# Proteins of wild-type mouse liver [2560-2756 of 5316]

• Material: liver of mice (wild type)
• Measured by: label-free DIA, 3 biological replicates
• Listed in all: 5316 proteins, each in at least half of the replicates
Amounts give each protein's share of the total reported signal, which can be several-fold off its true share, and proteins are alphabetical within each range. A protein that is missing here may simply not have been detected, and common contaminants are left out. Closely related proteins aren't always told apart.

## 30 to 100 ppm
• Abca8b – ABC-type organic anion transporter ABCA8B
• Abcb6 – ATP-binding cassette sub-family B member 6
• Abhd15 – Protein ABHD15
• Ablim3 – Actin-binding LIM protein 3
• Adipoq – Adiponectin
• Afg3l1 – Mitochondrial inner membrane m-AAA protease component AFG3L1
• Alg13 – UDP-N-acetylglucosamine transferase subunit ALG13
• Alkbh3 – Alpha-ketoglutarate-dependent dioxygenase alkB homolog 3
• Als2 – Alsin
• Alyref – THO complex subunit 4
• Ap3d1 – AP-3 complex subunit delta-1
• Aqp11 – Aquaporin-11
• Arhgap17 – Rho GTPase-activating protein 17
• Ascc3 – Activating signal cointegrator 1 complex subunit 3
• Atp6v1h – V-type proton ATPase subunit H
• Baiap2l1 – BAR/IMD domain-containing adapter protein 2-like 1
• Bcas3 – BCAS3 microtubule associated cell migration factor
• Bnip3 – BCL2/adenovirus E1B 19 kDa protein-interacting protein 3
• Brap – BRCA1-associated protein
• Bzw2 – eIF5-mimic protein 1
• Cacybp – Calcyclin-binding protein
• Cad – Multifunctional protein CAD
• Capg – Macrophage-capping protein
• Ccdc86 – Coiled-coil domain-containing protein 86
• Cnpy4 – Protein canopy homolog 4
• Cox7a1 – Cytochrome c oxidase subunit 7A1, mitochondrial
• Csnk1g3 – Casein kinase I isoform gamma-3
• Ctif – CBP80/20-dependent translation initiation factor
• Ctps1 – CTP synthase 1
• Cul2 – Cullin-2
• Cygb – Cytoglobin
• Cyp20a1 – Cytochrome P450 20A1
• Cyp2d11 – Cytochrome P450 2D11
• Dag1 – Dystroglycan 1
• Dapk1 – Death-associated protein kinase 1
• Dennd4c – DENN domain-containing protein 4C
• Denr – Density-regulated protein
• Dhcr7 – 7-dehydrocholesterol reductase
• Dhrs3 – Short-chain dehydrogenase/reductase 3
• Dhx58 – ATP-dependent RNA helicase DHX58
• Dmd – Dystrophin
• Dock7 – Dedicator of cytokinesis protein 7
• Dusp23 – Dual specificity protein phosphatase 23
• Dync1li1 – Cytoplasmic dynein 1 light intermediate chain 1
• Ecm1 – Extracellular matrix protein 1
• Efl1 – Elongation factor-like GTPase 1
• Efr3a – Protein EFR3 homolog A
• Eif3m – Eukaryotic translation initiation factor 3 subunit M
• Erc1 – ELKS/Rab6-interacting/CAST family member 1
• Ero1a – ERO1-like protein alpha
• Exosc1 – Exosome complex component CSL4
• Exosc7 – Exosome complex exonuclease RRP42
• Fam3c – Protein FAM3C
• Farp1 – FERM, ARHGEF and pleckstrin domain-containing protein 1
• Fhl1 – Four and a half LIM domains protein 1
• Fkbp1a – Peptidyl-prolyl cis-trans isomerase FKBP1A
• Ftl1 – Ferritin light chain 1
• Gak – Cyclin-G-associated kinase
• Gapvd1 – GTPase-activating protein and VPS9 domain-containing protein 1
• Gbp2 – Guanylate-binding protein 2
• Gch1 – GTP cyclohydrolase 1
• Gga1 – ADP-ribosylation factor-binding protein GGA1
• Gnas – Guanine nucleotide-binding protein G(s) subunit alpha isoforms short
• Gns – N-acetylglucosamine-6-sulfatase
• Golim4 – Golgi integral membrane protein 4
• Gosr1 – Golgi SNAP receptor complex member 1
• Gpaa1 – GPI-anchor transamidase component GPAA1
• Grb2 – Growth factor receptor-bound protein 2
• Gripap1 – GRIP1-associated protein 1
• Gvin1 – Interferon-induced very large GTPase 1
• Hdac6 – Protein deacetylase HDAC6
• Hspb1 – Heat shock protein beta-1
• Hspb8 – Heat shock protein beta-8
• Ilf2 – Interleukin enhancer-binding factor 2
• Inf2 – Inverted formin-2
• Iqgap1 – Ras GTPase-activating-like protein IQGAP1
• Itga5 – Integrin alpha-5
• Itih1 – Inter-alpha-trypsin inhibitor heavy chain H1
• Itm2b – Integral membrane protein 2B
• Itpr2 – Inositol 1,4,5-trisphosphate-gated calcium channel ITPR2
• Jagn1 – Protein jagunal homolog 1
• Jpt2 – Jupiter microtubule associated homolog 2
• Lancl2 – LanC-like protein 2
• Ldhb – L-lactate dehydrogenase B chain
• Letmd1 – LETM1 domain-containing protein 1
• Lig1 – DNA ligase 1
• Lrrc40 – Leucine-rich repeat-containing protein 40
• Lsm14a – Protein LSM14 homolog A
• Luc7l – Putative RNA-binding protein Luc7-like 1
• M6pr – Cation-dependent mannose-6-phosphate receptor
• Macf1 – Microtubule-actin cross-linking factor 1, isoforms 1/2/3/4
• Map3k20 – Mitogen-activated protein kinase kinase kinase 20
• Mapk14 – Mitogen-activated protein kinase 14
• Mecp2 – Methyl-CpG-binding protein 2
• Memo1 – Protein MEMO1
• Mff – Mitochondrial fission factor
• Miga2 – Mitoguardin 2
• Mrpl27 – Large ribosomal subunit protein bL27m
• Mrps24 – Small ribosomal subunit protein uS3m
• Mrps6 – Small ribosomal subunit protein bS6m
• Mtus1 – Microtubule-associated tumor suppressor 1 homolog
• Mvb12a – Multivesicular body subunit 12A
• Myadm – Myeloid-associated differentiation marker
• Mydgf – Myeloid-derived growth factor
• Myo1e – Unconventional myosin-Ie
• Ndufaf5 – Arginine-hydroxylase NDUFAF5, mitochondrial
• Ndufaf7 – Protein arginine methyltransferase NDUFAF7, mitochondrial
• Neu1 – Sialidase-1
• Nfic – Nuclear factor 1 C-type
• Nherf2 – Na(+)/H(+) exchange regulatory cofactor NHE-RF2
• Nhlrc2 – NHL repeat-containing protein 2
• Nmral1 – NmrA-like family domain-containing protein 1
• Nubp2 – Cytosolic Fe-S cluster assembly factor NUBP2
• Nudt16 – U8 snoRNA-decapping enzyme
• Numb – Protein numb homolog
• Nup160 – Nuclear pore complex protein Nup160
• Osbpl3 – Oxysterol-binding protein-related protein 3
• Osbpl8 – Oxysterol-binding protein-related protein 8
• Pafah1b2 – Platelet-activating factor acetylhydrolase IB subunit alpha2
• Pald1 – Paladin
• Palld – Palladin
• Papss1 – Bifunctional 3'-phosphoadenosine 5'-phosphosulfate synthase 1
• Pcyt1a – Choline-phosphate cytidylyltransferase A
• Pgghg – Protein-glucosylgalactosylhydroxylysine glucosidase
• Pgm2 – Phosphopentomutase
• Phka2 – Phosphorylase b kinase regulatory subunit alpha, liver isoform
• Pithd1 – PITH domain-containing protein 1
• Ppp1r21 – Protein phosphatase 1 regulatory subunit 21
• Prmt1 – Protein arginine N-methyltransferase 1
• Prpf31 – U4/U6 small nuclear ribonucleoprotein Prp31
• Prpf4 – U4/U6 small nuclear ribonucleoprotein Prp4
• Prps2 – Ribose-phosphate pyrophosphokinase 2
• Prxl2b – Prostamide/prostaglandin F synthase
• Psmb9 – Proteasome subunit beta type-9
• Rab35 – Ras-related protein Rab-35
• Rab43 – Ras-related protein Rab-43
• Ralbp1 – RalA-binding protein 1
• Ranbp3 – Ran-binding protein 3
• Rbp4 – Retinol-binding protein 4
• Rilp – Rab-interacting lysosomal protein
• Rock1 – Rho-associated protein kinase 1
• Sart3 – Spliceosome associated factor 3, U4/U6 recycling protein
• Sdc4 – Syndecan-4
• Sec23ip – SEC23-interacting protein
• Selenof – Selenoprotein F
• Sf3a2 – Splicing factor 3A subunit 2
• Shtn1 – Shootin-1
• Slc12a7 – Solute carrier family 12 member 7
• Slc39a4 – Zinc transporter ZIP4
• Sltm – SAFB-like transcription modulator
• Smad2/Smad3 – Mothers against decapentaplegic homolog 2
• Smarce1 – SWI/SNF-related matrix-associated actin-dependent regulator of chromatin subfamily E member 1
• Smpdl3a – Cyclic GMP-AMP phosphodiesterase SMPDL3A
• Snap47 – Synaptosomal-associated protein 47
• Snrpa – U1 small nuclear ribonucleoprotein A
• Son – Protein SON
• Spag9 – C-Jun-amino-terminal kinase-interacting protein 4
• Srsf5 – Serine/arginine-rich splicing factor 5
• Stard7 – StAR-related lipid transfer protein 7, mitochondrial
• Stk24 – Serine/threonine-protein kinase 24
• Stk3 – Serine/threonine-protein kinase 3
• Stra6l – Stimulated by retinoic acid gene 6 protein-like
• Stub1 – E3 ubiquitin-protein ligase CHIP
• Supt16h – FACT complex subunit SPT16
• Supt6h – Transcription elongation factor SPT6
• Taf6 – Transcription initiation factor TFIID subunit 6
• Taok3 – Serine/threonine-protein kinase TAO3
• Tap1 – Antigen peptide transporter 1
• Tapbpl – Tapasin-related protein
• Tatdn1 – Deoxyribonuclease TATDN1
• Thoc5 – THO complex subunit 5 homolog
• Thoc6 – THO complex subunit 6 homolog
• Timm21 – Mitochondrial import inner membrane translocase subunit Tim21
• Timm22 – Mitochondrial import inner membrane translocase subunit Tim22
• Tjp3 – Tight junction protein ZO-3
• Tlcd4 – TLC domain-containing protein 4
• Tma7 – Translation machinery-associated protein 7
• Tnni1 – Troponin I, slow skeletal muscle
• Tnpo2 – Transportin-2
• Top1 – DNA topoisomerase 1
• Trappc11 – Trafficking protein particle complex subunit 11
• Trim14 – Tripartite motif-containing protein 14
• Tsfm – Elongation factor Ts, mitochondrial
• Txndc9 – Thioredoxin domain-containing protein 9
• Uchl3 – Ubiquitin carboxyl-terminal hydrolase isozyme L3
• Ugt3a1 – UDP-glucuronosyltransferase 3A1
• Usp15 – Ubiquitin carboxyl-terminal hydrolase 15
• Usp19 – Ubiquitin carboxyl-terminal hydrolase 19
• Usp7 – Ubiquitin carboxyl-terminal hydrolase 7
• Vac14 – Protein VAC14 homolog
• Vbp1 – Prefoldin subunit 3
• Vcpip1 – Deubiquitinating protein VCPIP1
• Vta1 – Vacuolar protein sorting-associated protein VTA1 homolog
• Vtn – Vitronectin
• Ythdf3 – YTH domain-containing family protein 3
• Zng1 – Zinc-regulated GTPase metalloprotein activator 1
• Zpr1 – Zinc finger protein ZPR1